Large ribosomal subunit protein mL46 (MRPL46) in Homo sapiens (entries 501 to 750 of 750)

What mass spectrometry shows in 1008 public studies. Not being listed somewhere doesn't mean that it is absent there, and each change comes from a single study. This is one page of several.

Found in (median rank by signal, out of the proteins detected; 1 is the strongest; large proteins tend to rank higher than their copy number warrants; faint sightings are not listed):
double-positive cells | no. 2900 of 5800 (1 study)
HFF-1 cells | no. 2800 of 5400 (3 studies, 2600 to 3100)
U251 cells | no. 3100 of 6600 (2 studies, 2600 to 3600)
KGN cells | no. 2500 of 4200 (2 studies, 2200 to 2800)
pancreatic tumor | no. 3500 of 8200 (2 studies, 3300 to 3600)
DKFZ-BT40 cells | no. 2900 of 5600 (1 study)
anterior lens capsule | no. 2800 of 5500 (1 study)
kidney tubules | no. 2700 of 5000 (1 study)
esophagus | no. 2200 of 3400 (1 study)
nasal epithelium ALI culture | no. 2500 of 4300 (1 study)
DU145 cells | no. 3000 of 6200 (2 studies, 2600 to 3400)
nasal epithelium ALI culture (Homo sapiens with Severe acute respiratory syndrome coronavirus 2) | no. 2500 of 4300 (1 study)
hepatic progenitor cells | no. 2200 of 3400 (1 study)
HBEC3-KT cells | no. 2600 of 4600 (1 study)
CD34+ hematopoietic stem/progenitor cells | no. 3200 of 7000 (1 study)
MOLT-4 cells | no. 2900 of 5600 (2 studies, 2400 to 3400)
kidney organoids | no. 2400 of 3800 (2 studies, 2100 to 2700)
fibroblasts (Homo sapiens with human cytomegalovirus) | no. 3100 of 6600 (1 study)
UPMD2 cells | no. 2200 of 3200 (1 study)
NALM-6 cells | no. 3500 of 8100 (1 study)
monocyte-derived mature dendritic cells (Homo sapiens with Human alphaherpesvirus 2) | no. 2400 of 3900 (1 study)
PeTa cells | no. 2400 of 3700 (1 study)
ES-2 cells | no. 2700 of 4800 (1 study)
CD4+ CAR-T cells | no. 2800 of 5100 (1 study)
umbilical vein endothelial cells | no. 3000 of 5900 (3 studies, 400 to 3100)
monocyte-derived mature dendritic cells | no. 2500 of 3900 (1 study)
sperm | no. 3300 of 6800 (2 studies, 3200 to 3300)
OKF6/TERT1 cells | no. 2600 of 4100 (1 study)
prefrontal cortex | no. 3700 of 8500 (1 study)
ARPE-19 cells | no. 3200 of 6600 (2 studies, 3100 to 3300)
brain microvascular endothelial cells | no. 2800 of 4900 (5 studies, 2600 to 2800)
T cells | no. 2800 of 4800 (4 studies, 2400 to 3200)
T-ALL cells | no. 3400 of 7500 (1 study)
NCI-H292 cells | no. 3100 of 6000 (1 study)
monocyte-derived macrophages | no. 3000 of 5800 (5 studies, 1700 to 3400)
microglia | no. 3400 of 7200 (1 study)
GAMG cells | no. 3400 of 7000 (2 studies, 2600 to 4100)
KBM-7 cells | no. 3500 of 7500 (1 study)
DKFZ-BT66 cells | no. 3000 of 5700 (1 study)
cortical organoids | no. 2800 of 4900 (4 studies, 2300 to 3800)
stem cell-derived cerebral organoids | no. 3000 of 5600 (1 study)
SCC13 cells | no. 2700 of 4400 (1 study)
HFF-1 cells (Homo sapiens with Human betaherpesvirus 5) | no. 2900 of 5100 (1 study)
skin | no. 3000 of 5400 (1 study)
iPSC-derived astrocytes (Homo sapiens with JC polyomavirus) | no. 3500 of 7600 (1 study)
breast | no. 3300 of 6600 (2 studies, 3200 to 3400)
cerebral organoids | no. 3300 of 6500 (6 studies, 2200 to 3900)
lentoid bodies | no. 3800 of 8700 (1 study)
jejunal enteroids | no. 3300 of 6700 (1 study)
HPNE cells | no. 2900 of 4900 (1 study)
RPTEC/TERT1 cells | no. 2600 of 4000 (1 study)
WaGa cells (Homo sapiens with Merkel cell polyomavirus) | no. 2700 of 4200 (1 study)
SW1990 cells | no. 3500 of 7000 (1 study)
OE33 cells | no. 2800 of 4600 (2 studies, 2300 to 3300)
lung microvascular endothelial cells | no. 2800 of 4600 (1 study)
medulloblastoma | no. 3700 of 7700 (2 studies, 3100 to 4200)
BT-549 cells | no. 3500 of 7000 (3 studies, 3200 to 3900)
jejunal mucosa | no. 3400 of 6400 (1 study)
exocrine pancreas parenchyma | no. 3200 of 5900 (1 study)
monocytes | no. 2600 of 3900 (1 study)
K029A cells | no. 3400 of 6600 (1 study)
BJ-5ta cells | no. 3400 of 6400 (1 study)
cardiac fibroblasts | no. 2700 of 3900 (1 study)
NIH:OVCAR-3 cells | no. 3000 of 4900 (1 study)
MKL-1 cells (Homo sapiens with Merkel cell polyomavirus) | no. 2700 of 3900 (1 study)
mature monocyte-derived dendritic cells | no. 2600 of 3800 (1 study)
osteoblasts | no. 3600 of 7100 (1 study)
meibomian gland carcinoma cells | no. 2600 of 3800 (1 study)
ChiPS4 cells | no. 2700 of 3900 (1 study)
cerebral cortex | no. 3200 of 5500 (4 studies, 2500 to 4400)
right atrial appendage | no. 2700 of 3900 (1 study)
tumor pericytes | no. 3200 of 5600 (1 study)
MRC-5 cells | no. 3400 of 5900 (1 study)
HCCLM3 cells | no. 3400 of 5800 (1 study)
MRC-5 cells (Homo sapiens with Simian adenovirus Y25 with Severe acute respiratory syndrome coronavirus 2) | no. 3400 of 5900 (1 study)
temporal cortex | no. 3200 of 5300 (1 study)
fibroblasts (Homo sapiens with Human betaherpesvirus 5) | no. 3700 of 6900 (1 study)
hepatic stellate cells | no. 3600 of 6400 (1 study)
A673 cells | no. 3400 of 5900 (2 studies, 2700 to 4100)
organotypic epidermis | no. 3700 of 6700 (1 study)
cervical squamous cell carcinoma cells | no. 3600 of 6300 (1 study)
endothelial cells | no. 3000 of 4300 (1 study)
MFM223 and MDA-MB-231 cells | no. 3800 of 6900 (1 study)
CD4+CCR6+ T cells | no. 3200 of 5000 (1 study)
bronchial epithelial cells (Homo sapiens with Severe acute respiratory syndrome-related coronavirus) | no. 3400 of 5400 (1 study)
telencephalic organoids | no. 3500 of 5900 (1 study)
intestinal epithelial cell monolayers | no. 3400 of 5500 (1 study)
bronchial epithelial cells (Homo sapiens with Severe acute respiratory syndrome coronavirus 2) | no. 3400 of 5400 (1 study)
medulloblastoma tumor | no. 4200 of 8300 (1 study)
head and neck squamous cell carcinoma tumor | no. 4400 of 9200 (1 study)
white matter | no. 3900 of 6900 (1 study)
H9 embryonic stem cells | no. 3200 of 4600 (1 study)
synovial membrane | no. 3900 of 7000 (1 study)
perirhinal cortex | no. 3300 of 4900 (1 study)
TIG-3 cells | no. 3900 of 6700 (1 study)
bronchial epithelial cells | no. 3600 of 5500 (1 study)
articular chondrocytes | no. 4100 of 7200 (1 study)
lung tumor | no. 3900 of 6600 (3 studies, 2900 to 4000)
Ishikawa cells | no. 4000 of 6800 (1 study)
RCC4 cells | no. 3900 of 6300 (1 study)
mesangial cells | no. 4100 of 6800 (1 study)
HUVEC-CS cells | no. 3900 of 5900 (1 study)
hippocampal graft (Homo sapiens with Mus musculus) | no. 4500 of 7600 (1 study)
midbrain organoids | no. 4200 of 6300 (1 study)
iPSC-derived midbrain progenitor cells | no. 4400 of 6700 (1 study)
placenta barrier model | no. 4600 of 7200 (1 study)
HFFF2 cells | no. 4500 of 6700 (1 study)
LM2 cells | no. 4700 of 7400 (1 study)
iPSC-derived dopaminergic neurons | no. 5200 of 8800 (1 study)
HFFF2 cells (Homo sapiens with Human betaherpesvirus 5) | no. 4600 of 6800 (1 study)
hESC-derived organoids | no. 4800 of 7200 (1 study)
metastatic pancreatic ductal adenocarcinoma tumor | no. 4800 of 7000 (1 study)
D283 Med cells | no. 6200 of 9600 (1 study)

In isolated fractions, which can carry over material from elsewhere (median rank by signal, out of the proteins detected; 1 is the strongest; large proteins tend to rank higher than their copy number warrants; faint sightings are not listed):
HEK293T cells, mitoribosomes | no. 49 of 580 (1 study)
K562 cells, mitochondria | no. 150 of 3100 (1 study)
HEK293T cells, mitochondria | no. 210 of 2800 (3 studies, 180 to 420)
mammary epithelial cells, ribosomes | no. 180 of 880 (1 study)
HCT116 cells, mitochondria | no. 310 of 1900 (2 studies, 300 to 320)
HAP1 cells, mitochondria | no. 380 of 2700 (1 study)
K562 cells, mitochondria soluble fraction | no. 340 of 2200 (1 study)
SH-SY5Y cells, mitochondria | no. 430 of 3000 (1 study)
HEK293 cells, mitochondria | no. 430 of 2900 (5 studies, 240 to 580)
IMR-90 cells, insoluble fraction | no. 710 of 7300 (1 study)
U2OS cells, mitochondria | no. 470 of 2100 (1 study)
SH-SY5Y cells, cell surface | no. 500 of 2300 (1 study)
MDA-MB-231 cells, membranes | no. 710 of 4300 (1 study)
U2OS cells, mitochondria-enriched membranes | no. 730 of 3900 (1 study)
MOLM-13 cells, mitochondria | no. 590 of 2100 (1 study)
HEK293 cells, nucleoplasm | no. 790 of 3700 (2 studies, 760 to 830)
U2OS cells, mitochondrial membranes | no. 800 of 3600 (1 study)
pancreatic cancer cell lines, nucleus | no. 760 of 2800 (1 study)
HEK293 cells, polysome fractions 9-10 | no. 800 of 2900 (1 study)
U2OS cells, microtubule-enriched residue | no. 810 of 2800 (1 study)
IMR-90 cells, soluble fraction | no. 1400 of 7100 (1 study)
pancreatic cancer cell lines, cell surface | no. 1000 of 3600 (1 study)
SK-N-BE(2)-C cells, plasma membrane | no. 1300 of 4900 (1 study)
SK-N-AS cells, plasma membrane | no. 1300 of 4400 (1 study)
fibroblasts, organelles | no. 1900 of 6700 (1 study)

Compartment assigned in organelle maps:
mitochondrion | U2OS cells, Flp-In 293 cells, MRC-5 cells, fibroblasts, liver, HEK293 cells, SGBS adipocytes, THP-1 cells, iNeurons, iPSC-CMs, A549 cells

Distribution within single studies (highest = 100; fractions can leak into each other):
hepatocytes 100, liver sinusoidal endothelial cells 22, Kupffer cells 20, hepatic stellate cells 11
HL-60 cells 100, PLB-985 cells 60, SD-1 cells 47, KG-1a cells 47, down to Kasumi-1 cells 27
SU.86.86 cells 100, TT cells 73, KYSE-270 cells 63, COR-L24 cells 37
HepG2 cells 100, HuH-6 cells 76, HuH-1 cells 65, PLC/PRF/5 cells 57, down to SNU-387 cells 36
MIA PaCa-2 cells 100, PANC-1 cells 88, AsPC-1 cells 78, Panc 10.05 cells 64, down to SW1990 cells 38
HepG2 cells 100, LNCaP cells 74, A549 cells 63, MCF7 cells 46, down to K562 cells 14
HepG2 cells 100, Huh-6 cells 76, HuH-1 cells 65, PLC/PRF/5 cells 57, down to SNU-387 cells 36
CaOV3 cells 100, JHOC-5 cells 62, OVSAHO cells 56, A2780 cells 51, down to SK-OV-3 cells 38
fractions of HEK293T cells: whole 100, microsomes 48, REEP5-positive ER membrane vesicles 36
fractions of HEK293T cells: whole 100, SEC61b-positive ER membrane vesicles 45, microsomes 32
fractions of MDA-MB-231 cells: motile vesicles 100, blebbisomes 50, large extracellular vesicles 10, small extracellular vesicles 5

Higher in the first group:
adrenal gland tissue from children; adrenocortical tumour vs normal adrenal tissue: 1.6x (n=32)
primary human brain astrocytes cultured from healthy cortical tissue; HIV-1 and SARS-CoV-2 co-infection vs mock: 1.3x (n=3)
sorted CD14++CD16- classical blood monocytes of adults; ARDS vs healthy control: 14x (n=4)
human bone marrow-derived mesenchymal stromal cells expanded in culture; adipogenic differentiation (14 days) vs undifferentiated: 2.1x (n=5)
primary chronic lymphocytic leukemia B cells from peripheral blood of patients, cultured ex vivo; 96 h after BCR stimulation vs before stimulation: 1.5x (n=6)
human neocortex-derived neuroepithelial stem cell cultures; 30 days of differentiation vs undifferentiated stem cells: 1.9x (n=3)
human neocortex-derived neuroepithelial stem cell cultures; 60 days of differentiation vs undifferentiated stem cells: 2.6x (n=3)
human neocortex-derived neuroepithelial stem cell cultures; 90 days of differentiation vs undifferentiated stem cells: 2.3x (n=3)
human neocortex-derived neuroepithelial stem cell cultures; 120 days of differentiation vs undifferentiated stem cells: 1.9x (n=2)
adipocytes differentiated in culture from stromal vascular fraction cells of human subcutaneous adipose tissue; rosiglitazone vs solvent control: 2.6x (n=7)
human HMC3 microglial cells; narciclasine (24 h) vs DMSO: 1.7x (n=3)
human HMC3 microglial cells; Torin2 (24 h) vs DMSO: 1.8x (n=3)
human Huh7 hepatoma cells; MERS-CoV infection (24 h) vs mock: 1.3x (n=3)
proliferative early-passage human IMR90 lung fibroblasts; Inflachromene (5 days) vs untreated: 1.7x (n=3)
human hiPSC-derived Ngn2-induced neurons vs human hiPSCs; Ngn2-induced neurons (18 days) vs hiPSCs: 1.8x (n=2)
H9 human embryonic stem cells differentiating into induced neurons by NGN2 induction; day 4 vs day 0 of neuronal differentiation: 1.4x (n=2)
H9 human embryonic stem cells differentiating into induced neurons by NGN2 induction; day 6 vs day 0 of neuronal differentiation: 1.4x (n=2)
human iPSC-derived cardiomyocytes; day 60 vs day 5 of maturation, wild type: 2.9x (n=3)
human KOLF2.1J iPSCs differentiated into neurons in culture; day 7 of neuronal differentiation vs undifferentiated iPSCs: 1.7x (n=5)
human NGN3-inducible iPSC-derived neurons (NGN3m line) differentiated in culture; day 5 vs day 0 of doxycycline-induced NGN3 differentiation: 1.8x (n=3)
human Ff-I01 iPSCs differentiated into hepatocyte-like cells in 2D culture; day 7 of differentiation vs day 0 iPSCs: 1.4x (n=3)
human Ff-I01 iPSCs differentiated into hepatocyte-like cells in 2D culture; day 13 of differentiation vs day 0 iPSCs: 1.6x (n=3)
human Ff-I01 iPSCs differentiated into hepatocyte-like cells in 2D culture; day 17 of differentiation vs day 0 iPSCs: 3x (n=2)
human Ff-I01 iPSCs differentiated into hepatocyte-like cells in 2D culture; day 21 of differentiation vs day 0 iPSCs: 1.9x (n=3)
human MM.1S multiple myeloma cells; E14 (1 µM, 18 h) vs DMSO: 1.7x (n=4)
formalin-fixed paraffin-embedded pancreas tissue from people; pancreatoblastoma vs normal: 1.6x (n=9)
pancreatic cells differentiated in vitro from human embryonic stem cell line HUES8; day 59 duct-like organoids vs day 13 pancreatic progenitors: 1.6x (n=3)
in vitro differentiated human SGBS adipocytes; rosiglitazone vs DMSO (8 days): 1.7x (n=3)
in vitro differentiated human SGBS adipocytes; 10 µM TBBPS vs DMSO (8 days): 2.4x (n=4)
in vitro differentiated human SGBS adipocytes; 10 µM TCBPS vs DMSO (8 days): 1.6x (n=4)
human SH-SY5Y neuroblastoma cells; differentiation for 10 days vs undifferentiated, wild type: 1.7x (n=3)
human SW620 colorectal cancer cells; oxaliplatin vs untreated, both with OGT knockdown: 2.7x (n=3)
PMA-differentiated human THP-1 macrophages; MVA infection (12 h) vs mock-infected (12 h): 1.4x (n=2)
PMA-differentiated human THP-1 macrophages; MVA infection with cytosine arabinoside (12 h) vs mock-infected (12 h): 1.4x (n=2)
human U251 glioblastoma cells under continuous temozolomide treatment; temozolomide for 6 days vs untreated: 1.7x (n=5)

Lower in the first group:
human 22Rv1 prostate cancer cells; PeS-9 (4 µM, 48 h) vs DMSO vehicle: 1.7x (n=3)
human A375 melanoma cells; TYW2 knockout vs wild type: 1.6x (n=6)
human acute myeloid leukaemia cells; TGS1 knockdown vs control shRNA: 1.8x (n=3)
differentiated polarized monolayers of human ARPE-19 cells; LPS (24 h) vs untreated: 1.5x (n=3)
human BT-549 breast cancer cells vs human MCF-10A breast epithelial cells; BT-549 triple-negative breast cancer cells vs non-tumorigenic MCF-10A cells: 4.9x (n=9)
cultured human cancer cells; IMT1 (48 h) vs untreated: 1.3x (n=5)
cultured human cancer cells; IMT1 (96 h) vs untreated: 1.9x (n=5)
engineered cardiac microtissues from human embryonic stem cell-derived cardiomyocytes and fibroblasts; hESC-macrophage engraftment vs no macrophages, day 3: 1.6x (n=7)
human DU145 prostate cancer cells; GC7 vs untreated: 5.4x (n=3)
embryoid bodies differentiated from human hi12 iPSCs vs human hi12 induced pluripotent stem cells; embryoid bodies vs iPSCs: 1.3x (n=3)
human HEK293 cells; COX6B1 knockout vs wild type: 1.9x (n=3)
human HEK293 cells; ATP5F1B knockout vs wild type: 2x (n=3)
hepatic progenitor cells (day 9 of differentiation) derived from human embryonic stem cells; HNF4A DNA-binding domain deletion vs wild type, at day 9: 1.8x (n=4)
immature hepatocytes (day 16 of differentiation) derived from human embryonic stem cells; HNF4A DNA-binding domain deletion vs wild type, at day 16: 1.6x (n=4)
human imBMEP-A immortalized bone marrow erythroid progenitor cells; day 7 vs day 0 of differentiation: 1.6x (n=8)
proliferative early-passage human IMR90 lung fibroblasts; hydrogen peroxide (2 h, lysed 24 h later) vs untreated: 1.5x (n=3)
lysosomes isolated by Lyso-IP from human K562 CRISPRi cells (total lysosomal extract); MYLIP knockdown vs non-targeting control: 1.4x (n=3)
lysosomes isolated by Lyso-IP from human K562 CRISPRi cells (total lysosomal extract); ATP6V1E1 knockdown vs non-targeting control: 1.3x (n=3)
human MCF10A cells; TGF-β1 (10 days) vs untreated: 1.4x (n=2)
human MDA-MB-231 triple-negative breast cancer cells; TR-57 (150 nM, 48 h) vs DMSO vehicle: 3.1x (n=11)
human MDA-MB-231 breast cancer cells vs human MCF-10A breast epithelial cells; MDA-MB-231 triple-negative breast cancer cells vs non-tumorigenic MCF-10A cells: 4x (n=9)
human PC3 prostate cancer cells vs human RWPE-1 benign prostate epithelial cells; PC3 prostate cancer cells vs benign RWPE-1 cells, both in MEM: 1.6x (n=3)
human SKOV3-IP1 ovarian cancer cells; 500 nM decitabine vs untreated: 2.1x (n=3)

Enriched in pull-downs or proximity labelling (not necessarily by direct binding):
streptavidin pull-downs from human cultured cells expressing BirA*-Flag fusions; PHB2-BirA*-Flag pull-down vs BirA*-Flag alone: 4.1x (n=3)
streptavidin bead pull-downs from lysates of differentiated human KM571 muscle cells; 2'MOE phosphorothioate SSO pull-down vs beads alone: 3.7x (n=3)
BioID streptavidin pull-downs of BirA*-ARGLU1 from human Flp-In T-REx 293 cells vs streptavidin pull-downs of BirA* control from human Flp-In T-REx 293 cells; BirA*-ARGLU1 pull-down vs BirA* alone, both vehicle-treated: quantified only in ARGLU1 vehicle (n=2)
immunoprecipitates from human HCT116 colon carcinoma cells; anti-p62 immunoprecipitation vs IgG control, tetrasomy 5 cells with bafilomycin A1: quantified only in 5/4 p62 BafA1 (n=4)
streptavidin pull-downs of biotinylated proteins from mitochondria of human HEK293 Flp-In T-REx cells expressing BirA* fusions; GTPBP8-BirA* vs mitochondrial targeting sequence-BirA* control: 3.6x (n=3)
streptavidin pull-downs of biotin-labelled proteins from human HEK293 cells expressing mitochondrial matrix-targeted APEX2; MTS-APEX2 labelling pull-down vs negative control: quantified only in MTS-APEX2 (n=3)
streptavidin BioID pull-downs from mitochondria isolated from human Flp-In T-REx 293 cells expressing TOP3A-BirA*-HA vs streptavidin BioID pull-downs from mitochondria isolated from human Flp-In T-REx 293 cells expressing COX8 presequence-BirA*-HA; TOP3A-BirA*-HA BioID vs COX8 presequence-BirA*-HA BioID: quantified only in TOP3A BioID (n=3)
pull-downs with recombinant K57A-Rlig1 from lysates of human HEK293 Rlig1-knockout cells vs pull-downs with beads alone from lysates of human HEK293 Rlig1-knockout cells; K57A-Rlig1 pull-down vs bead control, unstressed cells: 3.8x (n=3)
antibody-guided proximity-labeling pull-downs from human HEK293T cells; anti-TOMM20 antibody vs control IgG: 5.6x (n=3)
anti-FLAG pull-downs from human HEK293T cells; NDUFAB1-FLAG pull-down vs wild-type control pull-down: 2.8x (n=3)
anti-FLAG pull-downs from mitochondria of human HEK293T Flp-In T-REx cells; GTPBP5::FLAG pull-down vs control HEK293T FLAG pull-down: 19x (n=2)
Strep-Tactin pull-downs from human HEK293T cell lysate; H1.2 pull-down vs empty beads: 100x (n=3)
Strep-tag pull-downs from human HEK293T cell lysate with recombinant H1.2 bait vs Strep-tag pull-downs from human HEK293T cell lysate with no bait protein; H1.2 pull-down vs beads only: 260x (n=3)
human 293T cells; organic solvent extraction of cross-linked nucleic acid-protein complexes vs total cell lysate: 4x (n=3)
streptavidin pull-downs of biotinylated proteins from human HEK293T cells transiently expressing APEX2 fusion proteins; GPER1-APEX2 proximity labelling vs APEX2-NES control: 3.4x (n=3)
streptavidin pull-downs of biotinylated proteins from human HEK293T cells transiently expressing APEX2 fusion proteins; GPER1-APEX2 with estradiol vs APEX2-NES control: 3.4x (n=3)
anti-FLAG pull-downs from human HEK293T cells transfected with 3xFLAG-tagged constructs; 3xFLAG-SidL-H571A pull-down vs 3xFLAG-GFP pull-down: quantified only in SidL-H571A bait (n=3)
anti-FLAG pull-downs from human HEK293T cells; Flag-YTHDC1 pull-down vs empty vector pull-down: 5.8x (n=3)
anti-HA pull-downs from human Huh7.5 hepatoma cells; HA-tagged IGF2BP2 pull-down vs empty-vector control pull-down, mock-infected: quantified only in IGF2BP2 mock (n=5)
probe-labelled proteins enriched by NeutrAvidin pull-down from human Jurkat cells; probe XO44 (2 µM, 1 h) vs DMSO: 6.7x (n=3)
probe-labelled proteins enriched by NeutrAvidin pull-down from human Jurkat cells; probe 5b (2 µM, 1 h) vs DMSO: 6.8x (n=3)
probe-labelled proteins enriched by NeutrAvidin pull-down from human Jurkat cells; probe 5d (2 µM, 1 h) vs DMSO: 16x (n=3)
probe-labelled proteins enriched by NeutrAvidin pull-down from human Jurkat cells; probe 5e (2 µM, 1 h) vs DMSO: 7.5x (n=3)
streptavidin pull-downs of cell-surface proximity-labelled human MEL562 melanoma cells; TLR7 probe vs IgG control: 13x (n=3)
XO44 probe pull-downs from human MV4-11 cells; 1 µM XO44 probe vs no probe (DMSO only): 4.4x (n=2)
nucleic acid affinity pull-downs from lysates of human THP-1 cells; 5' cap ssRNA vs 5' hydroxyl ssRNA: 2.4x (n=3)

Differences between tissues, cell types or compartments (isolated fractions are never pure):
Homo sapiens CD4+ T cells; membrane/organelle fraction vs cytosol, resting cells: 5.4x higher (n=3)
Homo sapiens foreskin fibroblasts; nuclear vs cytoplasmic fraction, mock-infected: 2.2x lower (n=3)
human HEK293T cells expressing cleavable epitope-tagged REEP5; microsomes vs cell lysate: 2.1x lower (n=3)
human HEK293T cells expressing cleavable epitope-tagged SEC61b; microsomes vs cell lysate: 3.3x lower (n=3)
Homo sapiens; hepatic stellate cells vs hepatocytes: 8x lower (n=3)
Homo sapiens; HepG2 cells vs PH5CH hepatocytes: 2.4x higher (n=3)
Homo sapiens; HT-29 cells vs iPSCs: 1.7x higher (n=3)
Homo sapiens; hiPS cells vs HEK293 cells, both carrying inducible KRAB-dCas9: 3.2x lower (n=3)
extracellular vesicles from conditioned medium of human Jurkat cells; 30,000 g pellet vs 10,000 g pellet: 3x lower (n=3)
extracellular vesicles from conditioned medium of human Jurkat cells; 100,000 g pellet vs 10,000 g pellet: 5.4x lower (n=3)
Homo sapiens; KURAMOCHI vs CAOV3 cells: 2x lower (n=6)
Homo sapiens; liver sinusoidal endothelial cells vs hepatocytes: 4.6x lower (n=3)
extracellular vesicles from human MDA-MB-231 breast cancer cells; MoVes vs small EVs: 21x higher (n=3)
Homo sapiens; hSYN1::dTomato+ neurons vs SOX2::EGFP+ progenitors at day 90: 1.3x higher (n=3)
Homo sapiens; PC3 vs 22RV1 cells, both vehicle controls in full medium: 2.1x lower (n=2)
Homo sapiens; skull vs pelvis: 1.8x lower (n=15)